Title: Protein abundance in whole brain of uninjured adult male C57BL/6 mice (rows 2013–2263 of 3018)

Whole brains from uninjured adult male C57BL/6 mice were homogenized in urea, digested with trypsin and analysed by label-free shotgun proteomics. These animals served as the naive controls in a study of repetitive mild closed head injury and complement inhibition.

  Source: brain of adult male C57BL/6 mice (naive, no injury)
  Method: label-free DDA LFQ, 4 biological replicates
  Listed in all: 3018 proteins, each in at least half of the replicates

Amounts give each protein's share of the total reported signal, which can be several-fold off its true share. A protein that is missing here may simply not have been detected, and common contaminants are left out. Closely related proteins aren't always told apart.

Hapln2 (Hyaluronan and proteoglycan link protein 2) [Q9ESM3]: 19 ppm; Pnpo (Pyridoxine-5'-phosphate oxidase) [Q91XF0]: 19 ppm; Rpl14 (Large ribosomal subunit protein eL14) [Q9CR57]: 19 ppm; Coq9 (Ubiquinone biosynthesis protein COQ9, mitochondrial) [Q8K1Z0]: 19 ppm; Ppp1r14a (Protein phosphatase 1 regulatory subunit 14A) [Q91VC7]: 19 ppm; Lynx1 (Ly-6/neurotoxin-like protein 1) [P0DP60]: 19 ppm; Dgkg (Diacylglycerol kinase gamma) [Q91WG7]: 19 ppm; Cadps2 (Calcium-dependent secretion activator 2) [Q8BYR5]: 19 ppm; Arl1 (ADP-ribosylation factor-like protein 1) [P61211]: 19 ppm; Fam98b (Protein FAM98B) [Q80VD1]: 19 ppm; Sh3kbp1 (SH3 domain-containing kinase-binding protein 1) [Q8R550]: 19 ppm; Abhd6 (Monoacylglycerol lipase ABHD6) [Q8R2Y0]: 19 ppm; Psme2 (Proteasome activator complex subunit 2) [P97372]: 19 ppm; Tecr (Very-long-chain enoyl-CoA reductase) [Q9CY27]: 19 ppm; Fbxo41 (F-box only protein 41) [Q6NS60]: 19 ppm; Dgke (Diacylglycerol kinase epsilon) [Q9R1C6]: 19 ppm; Safb (Scaffold attachment factor B1) [D3YXK2]: 19 ppm; Rab23 (Ras-related protein Rab-23) [P35288]: 19 ppm; Acan (Aggrecan core protein) [Q61282]: 19 ppm; Ppp1r21 (Protein phosphatase 1 regulatory subunit 21) [Q3TDD9]: 19 ppm; Syt3 (Synaptotagmin-3) [O35681]: 19 ppm; RO60 (RNA-binding protein Ro60) [O08848]: 19 ppm; Macroh2a2 (Core histone macro-H2A.2) [Q8CCK0]: 19 ppm; Cryl1 (Lambda-crystallin homolog) [Q99KP3]: 19 ppm; Plxnb1 (Plexin-B1) [Q8CJH3]: 19 ppm; Tmem126a (Transmembrane protein 126A) [Q9D8Y1]: 19 ppm; FAM120A (Constitutive coactivator of PPAR-gamma-like protein 1) [Q6A0A9]: 19 ppm.
Hspa12b (Heat shock 70 kDa protein 12B) [Q9CZJ2]: 19 ppm; Map7d2 (MAP7 domain-containing protein 2) [A2AG50]: 19 ppm; Mtmr9 (Myotubularin-related protein 9) [Q9Z2D0]: 19 ppm; Anp32e (Acidic leucine-rich nuclear phosphoprotein 32 family member E) [P97822]: 19 ppm; Cacna1e (Voltage-dependent R-type calcium channel subunit alpha-1E) [Q61290]: 18 ppm; Rpl30 (Large ribosomal subunit protein eL30) [P62889]: 18 ppm; Arfip2 (Arfaptin-2) [Q8K221]: 18 ppm; Armt1 (Damage-control phosphatase ARMT1) [A6H630]: 18 ppm; Snu13 (NHP2-like protein 1) [Q9D0T1]: 18 ppm; Q91V76 (Ester hydrolase C11orf54 homolog): 18 ppm; Frrs1l (DOMON domain-containing protein FRRS1L) [B1AXV0]: 18 ppm; Alg11 (GDP-Man:Man(3)GlcNAc(2)-PP-Dol alpha-1,2-mannosyltransferase) [Q3TZM9]: 18 ppm; Rps23 (Small ribosomal subunit protein uS12) [P62267]: 18 ppm; Timm50 (Mitochondrial import inner membrane translocase subunit TIM50) [Q9D880]: 18 ppm; Mecp2 (Methyl-CpG-binding protein 2) [Q9Z2D6]: 18 ppm; Srsf10 (Serine/arginine-rich splicing factor 10) [Q9R0U0]: 18 ppm; Gyg1 (Glycogenin-1) [Q9R062]: 18 ppm; Smpd3 (Sphingomyelin phosphodiesterase 3) [Q9JJY3]: 18 ppm; Arsa (Arylsulfatase A) [P50428]: 18 ppm; Eif2s2 (Eukaryotic translation initiation factor 2 subunit 2) [Q99L45]: 18 ppm; Snrpb/Snrpn (Small nuclear ribonucleoprotein-associated protein B) [P27048]: 18 ppm; Snrpg (Small nuclear ribonucleoprotein G) [P62309]: 18 ppm; Gpc1 (Glypican-1) [Q9QZF2]: 18 ppm; Ctnna1 (Catenin alpha-1) [P26231]: 18 ppm; Rab39b (Ras-related protein Rab-39B) [Q8BHC1]: 18 ppm; Dagla (Diacylglycerol lipase-alpha) [Q6WQJ1]: 18 ppm; Flad1 (FAD synthase) [Q8R123]: 18 ppm.
Tsc2 (Tuberin) [Q61037]: 18 ppm; Man2c1 (Alpha-mannosidase 2C1) [Q91W89]: 18 ppm; Snx30 (Sorting nexin-30) [Q8CE50]: 18 ppm; Tbca (Tubulin-specific chaperone A) [P48428]: 18 ppm; Sf3b1 (Splicing factor 3B subunit 1) [Q99NB9]: 18 ppm; Acyp2 (Acylphosphatase-2) [P56375]: 18 ppm; Aplp1 (Amyloid beta precursor like protein 1) [Q03157]: 18 ppm; Cmtm5 (CKLF-like MARVEL transmembrane domain-containing protein 5) [Q9D6G9]: 18 ppm; Mark1 (Serine/threonine-protein kinase MARK1) [Q8VHJ5]: 18 ppm; Slc6a7 (Sodium-dependent proline transporter) [Q6PGE7]: 18 ppm; Fn3k (Fructosamine-3-kinase) [Q9ER35]: 18 ppm; Itfg1 (T-cell immunomodulatory protein) [Q99KW9]: 18 ppm; Lamtor1 (Ragulator complex protein LAMTOR1) [Q9CQ22]: 17 ppm; Srsf5 (Serine/arginine-rich splicing factor 5) [O35326]: 17 ppm; Agpat1 (1-acyl-sn-glycerol-3-phosphate acyltransferase alpha) [O35083]: 17 ppm; Hnmt (Histamine N-methyltransferase) [Q91VF2]: 17 ppm; Smarcc2/Smarcc1 (SWI/SNF complex subunit SMARCC2) [Q6PDG5]: 17 ppm; Slirp (SRA stem-loop-interacting RNA-binding protein, mitochondrial) [Q9D8T7]: 17 ppm; Kcnd2 (A-type voltage-gated potassium channel KCND2) [Q9Z0V2]: 17 ppm; Isoc1 (Isochorismatase domain-containing protein 1) [Q91V64]: 17 ppm; Vac14 (Protein VAC14 homolog) [Q80WQ2]: 17 ppm; Arsb (Arylsulfatase B) [P50429]: 17 ppm; Tnpo3 (Transportin-3) [Q6P2B1]: 17 ppm; Nfs1 (Cysteine desulfurase) [Q9Z1J3]: 17 ppm; Metap2 (Methionine aminopeptidase 2) [O08663]: 17 ppm; H1-2 (Histone H1.2) [P15864]: 17 ppm; Cacng3 (Voltage-dependent calcium channel gamma-3 subunit) [Q9JJV5]: 17 ppm.
Ddah2 (Putative hydrolase DDAH2) [Q99LD8]: 17 ppm; Acsl3 (Fatty acid CoA ligase Acsl3) [Q9CZW4]: 17 ppm; Tubg1/Tubg2 (Tubulin gamma-1 chain) [P83887]: 17 ppm; Asl (Argininosuccinate lyase) [Q91YI0]: 17 ppm; Ptpn9 (Tyrosine-protein phosphatase non-receptor type 9) [O35239]: 17 ppm; Ndufaf2 (NADH dehydrogenase [ubiquinone] 1 alpha subcomplex assembly factor 2) [Q59J78]: 17 ppm; Ajm1 (Apical junction component 1 homolog) [A2AJA9]: 17 ppm; Usp11 (Ubiquitin carboxyl-terminal hydrolase 11) [Q99K46]: 17 ppm; Eipr1 (EARP and GARP complex-interacting protein 1) [Q8K0G5]: 17 ppm; Eif4e (Eukaryotic translation initiation factor 4E) [P63073]: 17 ppm; Xpo5 (Exportin-5) [Q924C1]: 17 ppm; Fnbp1 (Formin-binding protein 1) [Q80TY0]: 17 ppm; Clptm1 (Putative lipid scramblase CLPTM1) [Q8VBZ3]: 17 ppm; Denr (Density-regulated protein) [Q9CQJ6]: 17 ppm; Sdr39u1 (Epimerase family protein SDR39U1) [Q5M8N4]: 17 ppm; Scg3 (Secretogranin-3) [P47867]: 17 ppm; Surf4 (Surfeit locus protein 4) [Q64310]: 17 ppm; Ank1 (Ankyrin-1) [Q02357]: 17 ppm; Cetn2 (Centrin-2) [Q9R1K9]: 17 ppm; Mical3 ([F-actin]-monooxygenase MICAL3) [Q8CJ19]: 17 ppm; Tars3 (Threonine--tRNA ligase 2, cytoplasmic) [Q8BLY2]: 17 ppm; Nisch (Nischarin) [Q80TM9]: 16 ppm; Ppp1r12a (Protein phosphatase 1 regulatory subunit 12A) [Q9DBR7]: 16 ppm; Ptgr3 (Prostaglandin reductase-3) [Q8BGC4]: 16 ppm; Rnf214 (RING finger protein 214) [Q8BFU3]: 16 ppm; Anln (Anillin) [Q8K298]: 16 ppm; Cnot7 (CCR4-NOT transcription complex subunit 7) [Q60809]: 16 ppm.
Rwdd1 (RWD domain-containing protein 1) [Q9CQK7]: 16 ppm; Ago2/Ago3 (Protein argonaute-2) [Q8CJG0]: 16 ppm; Nmral1 (NmrA-like family domain-containing protein 1) [Q8K2T1]: 16 ppm; Rab31 (Ras-related protein Rab-31) [Q921E2]: 16 ppm; Cbx5 (Chromobox protein homolog 5) [Q61686]: 16 ppm; Tmed9 (Transmembrane emp24 domain-containing protein 9) [Q99KF1]: 16 ppm; Akap12 (A-kinase anchor protein 12) [Q9WTQ5]: 16 ppm; Ube2v1 (Ubiquitin-conjugating enzyme E2 variant 1) [Q9CZY3]: 16 ppm; Eml1 (Echinoderm microtubule-associated protein-like 1) [Q05BC3]: 16 ppm; Dnajb1 (DnaJ homolog subfamily B member 1) [Q9QYJ3]: 16 ppm; Osbpl8 (Oxysterol-binding protein-related protein 8) [B9EJ86]: 16 ppm; Galk1 (Galactokinase) [Q9R0N0]: 16 ppm; Bub3 (Mitotic checkpoint protein BUB3) [Q9WVA3]: 16 ppm; Asns (Asparagine synthetase [glutamine-hydrolyzing]) [Q61024]: 16 ppm; Wnk2 (Serine/threonine-protein kinase WNK2) [Q3UH66]: 16 ppm; Sf1 (Splicing factor 1) [Q64213]: 16 ppm; Dip2a (Disco-interacting protein 2 homolog A) [Q8BWT5]: 16 ppm; Mapk9 (Mitogen-activated protein kinase 9) [Q9WTU6]: 16 ppm; Rps26 (Small ribosomal subunit protein eS26) [P62855]: 16 ppm; Clmn (Calmin) [Q8C5W0]: 16 ppm; Llgl1 (Lethal(2) giant larvae protein homolog 1) [Q80Y17]: 16 ppm; Dnaja4 (DnaJ homolog subfamily A member 4) [Q9JMC3]: 16 ppm; Itch (E3 ubiquitin-protein ligase Itchy) [Q8C863]: 16 ppm; Pde4a (3',5'-cyclic-AMP phosphodiesterase 4A) [O89084]: 16 ppm; Mtdh (Protein LYRIC) [Q80WJ7]: 16 ppm; Arhgap5 (Rho GTPase-activating protein 5) [P97393]: 16 ppm; Ist1 (IST1 homolog) [Q9CX00]: 16 ppm.
Kifap3 (Kinesin-associated protein 3) [P70188]: 16 ppm; Ssrp1 (FACT complex subunit SSRP1) [Q08943]: 16 ppm; Avl9 (Late secretory pathway protein AVL9 homolog) [Q80U56]: 15 ppm; Nans (N-acetylneuraminate-9-phosphate synthase) [Q99J77]: 15 ppm; Adam11 (Disintegrin and metalloproteinase domain-containing protein 11) [Q9R1V4]: 15 ppm; Praf2 (PRA1 family protein 2) [Q9JIG8]: 15 ppm; Ctnnd1 (Catenin delta-1) [P30999]: 15 ppm; Prkar1b (cAMP-dependent protein kinase type I-beta regulatory subunit) [P12849]: 15 ppm; Micu3 (Calcium uptake protein 3, mitochondrial) [Q9CTY5]: 15 ppm; Kif3a (Kinesin-like protein KIF3A) [P28741]: 15 ppm; Ccsap (Centriole, cilia and spindle-associated protein) [Q8QZT2]: 15 ppm; Rbx1 (E3 ubiquitin-protein ligase RBX1) [P62878]: 15 ppm; Dcun1d1 (DCN1-like protein 1) [Q9QZ73]: 15 ppm; Nudt11/Nudt10 (Diphosphoinositol polyphosphate phosphohydrolase 3-beta) [P0C028]: 15 ppm; Txndc5 (Thioredoxin domain-containing protein 5) [Q91W90]: 15 ppm; Rbm39 (RNA-binding protein 39) [Q8VH51]: 15 ppm; Magi1 (Membrane-associated guanylate kinase, WW and PDZ domain-containing protein 1) [Q6RHR9]: 15 ppm; Lpcat4 (Lysophospholipid acyltransferase LPCAT4) [Q6NVG1]: 15 ppm; Trappc3 (Trafficking protein particle complex subunit 3) [O55013]: 15 ppm; Cep170b (Centrosomal protein of 170 kDa protein B) [Q80U49]: 15 ppm; Sncg (Gamma-synuclein) [Q9Z0F7]: 15 ppm; Anxa11 (Annexin A11) [P97384]: 15 ppm; Nup62 (Nuclear pore glycoprotein p62) [Q63850]: 15 ppm; Abhd16a (Phosphatidylserine lipase ABHD16A) [Q9Z1Q2]: 15 ppm; Mlc1 (Membrane protein MLC1) [Q8VHK5]: 15 ppm; Ndel1/Nde1 (Nuclear distribution protein nudE-like 1) [Q9ERR1]: 15 ppm; Clcn3 (H(+)/Cl(-) exchange transporter 3) [P51791]: 15 ppm.
Apeh (Acylamino-acid-releasing enzyme) [Q8R146]: 15 ppm; Gamt (Guanidinoacetate N-methyltransferase) [O35969]: 15 ppm; Dnaja3 (DnaJ homolog subfamily A member 3, mitochondrial) [Q99M87]: 15 ppm; Trappc2 (Trafficking protein particle complex subunit 2) [Q9CQP2]: 15 ppm; Aacs (Acetoacetyl-CoA synthetase) [Q9D2R0]: 15 ppm; Plcl1 (Inactive phospholipase C-like protein 1) [Q3USB7]: 15 ppm; Tmem263 (Transmembrane protein 263) [Q9DAM7]: 15 ppm; Macrod1 (ADP-ribose glycohydrolase MACROD1) [Q922B1]: 15 ppm; Nras (GTPase NRas) [P08556]: 15 ppm; Lman2 (Vesicular integral-membrane protein VIP36) [Q9DBH5]: 15 ppm; Paip1 (Polyadenylate-binding protein-interacting protein 1) [Q8VE62]: 15 ppm; Sarnp (SAP domain-containing ribonucleoprotein) [Q9D1J3]: 15 ppm; Ctsa (Lysosomal protective protein) [P16675]: 15 ppm; Tkfc (Triokinase/FMN cyclase) [Q8VC30]: 15 ppm; Nmt2 (Glycylpeptide N-tetradecanoyltransferase 2) [O70311]: 15 ppm; Adgrb1 (Adhesion G protein-coupled receptor B1) [Q3UHD1]: 15 ppm; Ahi1 (Jouberin) [Q8K3E5]: 15 ppm; Gng10 (Guanine nucleotide-binding protein G(I)/G(S)/G(O) subunit gamma-10) [Q9CXP8]: 15 ppm; Tmem33 (Transmembrane protein 33) [Q9CR67]: 15 ppm; Atl2 (Atlastin-2) [Q6PA06]: 15 ppm; Rpl35 (Large ribosomal subunit protein uL29) [Q6ZWV7]: 15 ppm; Cacna2d2 (Voltage-dependent calcium channel subunit alpha-2/delta-2) [Q6PHS9]: 15 ppm; Clvs1 (Clavesin-1) [Q9D4C9]: 15 ppm; Prxl2b (Prostamide/prostaglandin F synthase) [Q9DB60]: 15 ppm; Chgb (Secretogranin-1) [P16014]: 15 ppm; Gpsm1 (G-protein-signaling modulator 1) [Q6IR34]: 15 ppm; Acbd6 (Acyl-CoA-binding domain-containing protein 6) [Q9D061]: 15 ppm.
Synrg (Synergin gamma) [Q5SV85]: 15 ppm; Abcd3 (ATP-binding cassette sub-family D member 3) [P55096]: 15 ppm; Ranbp2 (E3 SUMO-protein ligase RanBP2) [Q9ERU9]: 15 ppm; Rab9b (Ras-related protein Rab-9B) [Q8BHH2]: 15 ppm; Tsg101 (Tumor susceptibility gene 101 protein) [Q61187]: 15 ppm; Slc25a51 (Mitochondrial nicotinamide adenine dinucleotide transporter SLC25A51) [Q5HZI9]: 15 ppm; Cnbp (CCHC-type zinc finger nucleic acid binding protein) [P53996]: 15 ppm; Itm2c (Integral membrane protein 2C) [Q91VK4]: 15 ppm; Gga1 (ADP-ribosylation factor-binding protein GGA1) [Q8R0H9]: 15 ppm; Cdh10 (Cadherin-10) [P70408]: 14 ppm; Blvrb (Flavin reductase (NADPH)) [Q923D2]: 14 ppm; Iscu (Iron-sulfur cluster assembly enzyme ISCU) [Q9D7P6]: 14 ppm; Hdac6 (Protein deacetylase HDAC6) [Q9Z2V5]: 14 ppm; Grin2a (Glutamate receptor ionotropic, NMDA 2A) [P35436]: 14 ppm; Zer1 (Protein zer-1 homolog) [Q80ZJ6]: 14 ppm; Vps11 (Vacuolar protein sorting-associated protein 11 homolog) [Q91W86]: 14 ppm; Baiap3 (BAI1-associated protein 3) [Q80TT2]: 14 ppm; Ptprn2 (Receptor-type tyrosine-protein phosphatase N2) [P80560]: 14 ppm; Rraga/Rragb (Ras-related GTP-binding protein A) [Q80X95]: 14 ppm; Ktn1 (Kinectin) [Q61595]: 14 ppm; Cep170 (Centrosomal protein of 170 kDa) [Q6A065]: 14 ppm; Mt3 (Metallothionein-3) [P28184]: 14 ppm; Cluh (Clustered mitochondria protein homolog) [Q5SW19]: 14 ppm; Eif3h (Eukaryotic translation initiation factor 3 subunit H) [Q91WK2]: 14 ppm; Stxbp6 (Syntaxin-binding protein 6) [Q8R3T5]: 14 ppm; Dcaf7 (DDB1- and CUL4-associated factor 7) [P61963]: 14 ppm; Chchd4 (Mitochondrial intermembrane space import and assembly protein 40) [Q8VEA4]: 14 ppm.
Copz1 (Coatomer subunit zeta-1) [P61924]: 14 ppm; Pcyox1l (Prenylcysteine oxidase 1-like) [Q8C7K6]: 14 ppm; Bola2 (BolA-like protein 2) [Q8BGS2]: 14 ppm; Tanc2 (Protein TANC2) [A2A690]: 14 ppm; Osbpl2 (Oxysterol-binding protein-related protein 2) [Q8BX94]: 14 ppm; Grcc10 (Protein C10) [O35127]: 14 ppm; Faf2 (FAS-associated factor 2) [Q3TDN2]: 14 ppm; Myh11 (Myosin-11) [O08638]: 14 ppm; Timm10 (Mitochondrial import inner membrane translocase subunit Tim10) [P62073]: 14 ppm; Elavl3 (ELAV-like protein 3) [Q60900]: 14 ppm; Vmp1 (Vacuole membrane protein 1) [Q99KU0]: 14 ppm; Dhrs4 (Dehydrogenase/reductase SDR family member 4) [Q99LB2]: 14 ppm; Bles03 (UPF0696 protein C11orf68 homolog) [Q8VD62]: 14 ppm; Prkaa1 (5'-AMP-activated protein kinase catalytic subunit alpha-1) [Q5EG47]: 14 ppm; Tfam (Transcription factor A, mitochondrial) [P40630]: 14 ppm; Gabbr2 (Gamma-aminobutyric acid type B receptor subunit 2) [Q80T41]: 14 ppm; Atg4b (Cysteine protease ATG4B) [Q8BGE6]: 14 ppm; Qki (KH domain-containing RNA-binding protein QKI) [Q9QYS9]: 14 ppm; Dgki (Diacylglycerol kinase iota) [D3YWQ0]: 14 ppm; Hdac11 (Histone deacetylase 11) [Q91WA3]: 14 ppm; Snap29 (Synaptosomal-associated protein 29) [Q9ERB0]: 14 ppm; Scn1b (Sodium channel regulatory subunit beta-1) [P97952]: 14 ppm; Scyl1 (N-terminal kinase-like protein) [Q9EQC5]: 14 ppm; Tmem14c (Transmembrane protein 14C) [Q9CQN6]: 14 ppm; H1-5 (Histone H1.5) [P43276]: 14 ppm; Dnajc8 (DnaJ homolog subfamily C member 8) [Q6NZB0]: 14 ppm; Htra2 (Serine protease HTRA2, mitochondrial) [Q9JIY5]: 14 ppm.
Gde1 (Glycerophosphodiester phosphodiesterase 1) [Q9JL56]: 14 ppm; L2hgdh (L-2-hydroxyglutarate dehydrogenase, mitochondrial) [Q91YP0]: 14 ppm; Cul4a (Cullin-4A) [Q3TCH7]: 14 ppm; Pafah1b3 (Platelet-activating factor acetylhydrolase IB subunit alpha1) [Q61205]: 14 ppm; Ciapin1 (Anamorsin) [Q8WTY4]: 14 ppm; Gstk1 (Glutathione S-transferase kappa 1) [Q9DCM2]: 14 ppm; Dctn5 (Dynactin subunit 5) [Q9QZB9]: 14 ppm; Psmf1 (Proteasome inhibitor PI31 subunit) [Q8BHL8]: 14 ppm.